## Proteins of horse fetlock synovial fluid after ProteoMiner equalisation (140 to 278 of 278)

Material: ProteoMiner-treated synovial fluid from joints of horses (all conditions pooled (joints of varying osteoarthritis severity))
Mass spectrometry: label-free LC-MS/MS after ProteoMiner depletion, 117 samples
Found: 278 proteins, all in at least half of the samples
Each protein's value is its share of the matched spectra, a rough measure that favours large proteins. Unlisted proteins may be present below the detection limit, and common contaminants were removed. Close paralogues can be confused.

Gene	Protein name	Share (ppm)	Found in
SERPINF2	Serpin family F member 2	860	117/117
KLKB1	Kallikrein B1	850	113/117
YWHAG	Tyrosine 3-monooxygenase/tryptophan 5-monooxygenase activation protein gamma	840	109/117
LOC100053249	glutathione transferase	820	113/117
CHAD	Chondroadherin	810	106/117
K9KAK3	14-3-3 protein eta-like protein	800	96/117
TF	Serotransferrin	800	105/117
G6PD	Glucose-6-phosphate 1-dehydrogenase	790	88/117
C6	Complement component C6	790	109/117
LOC100067869	Haptoglobin	790	104/117
COL1A1	Collagen type I alpha 1 chain	790	116/117
MSN	Moesin	770	94/117
TUBB4A	Tubulin beta chain	770	89/117
S100A4	Protein S100	770	111/117
PROS1	Vitamin K-dependent protein S	750	83/117
CDC42	Cell division control protein 42 homolog	750	95/117
TTR	Transthyretin	750	116/117
PCOLCE2	Procollagen C-endopeptidase enhancer 2	750	107/117
MYL6	Myosin light polypeptide 6	740	103/117
APRT	Adenine phosphoribosyltransferase	730	92/117
DKK3	Dickkopf-related protein 3	710	101/117
GPLD1	Phosphatidylinositol-glycan-specific phospholipase D	710	106/117
TPM4	Tropomyosin alpha-4 chain	700	93/117
HBB	Hemoglobin subunit beta	700	85/117
ALDH1A1	Aldehyde dehydrogenase 1A1	690	64/117
CAPG	Macrophage-capping protein	650	100/117
BGN	Biglycan	640	105/117
TUBB2A	Tubulin beta chain	630	91/117
GPX3	Glutathione peroxidase	620	105/117
C7	Complement component C7	620	104/117
MARCKS	Myristoylated alanine-rich C-kinase substrate	620	98/117
F13B	Coagulation factor XIII B chain	580	101/117
RHOA	Ras homolog family member A	580	103/117
PCBP1	Poly(rC) binding protein 1	580	77/117
A0A5F5PFM7	Ig-like domain-containing protein	580	113/117
CFP	Complement factor properdin	570	109/117
LCP1	Lymphocyte cytosolic protein 1	560	84/117
CLEC11A	C-type lectin domain family 11 member A	540	106/117
CLIC5	Chloride intracellular channel protein	540	89/117
Spi2-10	Alpha-1-antitrypsin	530	117/117
CKB	Creatine kinase B-type	520	79/117
H1-4	H1.4 linker histone, cluster member	520	98/117
H2AC19	Histone H2A	510	83/117
RAN	GTP-binding nuclear protein Ran	510	95/117
MFGE8	Milk fat globule EGF and factor V/VIII domain containing	510	86/117
PRDX6	Peroxiredoxin-6	510	89/117
ESD	S-formylglutathione hydrolase	490	68/117
RAB1A	small monomeric GTPase	490	89/117
FSCN1	Fascin	480	72/117
MRC2	C-type mannose receptor 2	480	101/117
TPPP3	Tubulin polymerization-promoting protein family member 3	470	95/117
CAPZB	F-actin-capping protein subunit beta	470	73/117
BLVRB	Biliverdin reductase B	470	89/117
VCAN	Versican core protein	450	96/117
CFB	Complement factor B	440	94/117
PARK7	protein deglycase	440	85/117
SNX2	Sorting nexin-2	430	78/117
APOM	Apolipoprotein M	420	111/117
S100A6	Protein S100-A6	420	112/117
SERPINC1	Antithrombin-III	420	100/117
RAP1B	small monomeric GTPase	420	83/117
A0A9L0RSJ9	Histone H4	400	85/117
CORO1B	Coronin	400	68/117
WARS1	Tryptophan--tRNA ligase, cytoplasmic	400	73/117
PSME1	Proteasome activator complex subunit 1	390	68/117
FHL1	Four and a half LIM domains protein 1	380	69/117
ARF1	ARF GTPase 1	380	79/117
CFAP46	Cilia and flagella associated protein 46	380	107/117
CTSB	Cathepsin B	370	80/117
EIF4A1	RNA helicase	370	75/117
SCGB1A1A	Uteroglobin	360	108/117
FBLN2	Fibulin-2	360	94/117
CAPZA1	F-actin-capping protein subunit alpha	360	77/117
F10	Coagulation factor X	350	82/117
A0A9L0SX36	Uncharacterized protein	340	113/117
CLIC4	Chloride intracellular channel protein	340	82/117
HSPA1B	Heat shock protein family A (Hsp70) member 1B	330	72/117
VAT1	Synaptic vesicle membrane protein VAT-1 homolog	330	68/117
HBA	Hemoglobin subunit alpha	330	87/117
LDHB	L-lactate dehydrogenase	330	68/117
ASS1	Argininosuccinate synthase	330	65/117
AK1	Adenylate kinase isoenzyme 1	330	77/117
CTSZ	Cathepsin Z	310	76/117
CD14	Monocyte differentiation antigen CD14	310	88/117
IGFBP6	Insulin-like growth factor-binding protein 6	310	86/117
CYTL1	Cytokine like 1	300	79/117
OMD	Osteomodulin	300	87/117
NBL1	Neuroblastoma suppressor of tumorigenicity 1	280	88/117
ADH5	Alcohol dehydrogenase class-3	270	64/117
PPIA	Peptidyl-prolyl cis-trans isomerase	270	73/117
CLEC3B	C-type lectin domain family 3 member B	270	73/117
HSPB6	Heat shock protein beta-6	270	69/117
RNH1	Ribonuclease inhibitor	270	65/117
HNRNPK	Heterogeneous nuclear ribonucleoprotein K	270	67/117
RAC3	small monomeric GTPase	260	88/117
F6Z4A7	Ig-like domain-containing protein	260	86/117
GMFG	Glia maturation factor gamma	250	73/117
RAB11A	small monomeric GTPase	250	67/117
PPP2R1A	Protein phosphatase 2 scaffold subunit Aalpha	250	61/117
CST3	Cystatin C	250	80/117
DPT	Dermatopontin	250	102/117
H1-5	H1.5 linker histone, cluster member	240	75/117
HNMT	Histamine N-methyltransferase	240	64/117
RNASE4	Ribonuclease 4	240	113/117
FABP5	Fatty acid binding protein 5	240	72/117
TPM3	Nucleoporin 210 like	230	69/117
ACTR3	Actin related protein 3	230	64/117
K9KBH6	Tubulin beta chain-like protein	230	71/117
F6VIG9	Adenosylhomocysteinase	220	72/117
TUBA4A	Tubulin alpha 4a	220	72/117
A0A9L0TTZ9	Ig-like domain-containing protein	220	100/117
MINPP1	Multiple inositol polyphosphate phosphatase 1	220	73/117
CAPZA2	F-actin-capping protein subunit alpha-2	210	64/117
GNB1	G protein subunit beta 1	210	73/117
TXN	Thioredoxin	200	77/117
THBS3	Thrombospondin-3	180	62/117
EEF1G	Elongation factor 1-gamma	180	61/117
A0A9L0TGT9	Peroxiredoxin-5	180	66/117
RBP4	Retinol-binding protein 4	180	65/117
SVEP1	Sushi, von Willebrand factor type A, EGF and pentraxin domain-containing protein 1	170	67/117
CD109	CD109 antigen	170	61/117
PSME2	Proteasome activator complex subunit 2	170	62/117
DOT1L	Histone-lysine N-methyltransferase, H3 lysine-79 specific	170	79/117
LOC100051754	Prothymosin alpha	160	59/117
CPN1	Carboxypeptidase N catalytic chain	160	61/117
H3-3B	Histone H3	160	70/117
ARPC1B	Actin related protein 2/3 complex subunit 1B	160	60/117
OAF	Out at first protein homolog	150	75/117
VCAM1	Vascular cell adhesion protein 1	140	72/117
A0A9L0R7I8	C-C motif chemokine	140	59/117
COL18A1	Collagen alpha-1(XVIII) chain	130	64/117
HNRNPD	Heterogeneous nuclear ribonucleoprotein D0	130	59/117
CGREF1	Cell growth regulator with EF hand domain protein 1	120	64/117
S100A10	Protein S100-A10	120	62/117
MYO7A	Myosin VIIA	120	64/117
PSAP	Prosaposin	110	61/117
LCAT	Phosphatidylcholine-sterol acyltransferase	100	59/117
MIF	Macrophage migration inhibitory factor	100	60/117
UBB	Polyubiquitin-B	98	60/117